Mesocricetus auratus Jam3 (Junctional adhesion molecule C)

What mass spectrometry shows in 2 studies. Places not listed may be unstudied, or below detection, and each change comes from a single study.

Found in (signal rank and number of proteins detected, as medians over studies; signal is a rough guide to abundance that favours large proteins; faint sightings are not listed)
- BHK-21 cells	no. 1500 of 7000 (1 study)
- inferior colliculus	no. 3400 of 5000 (1 study)

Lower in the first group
- hamster BHK-21 fibroblast cells; 4 °C cold exposure vs 37 °C: 1.3× (n=4)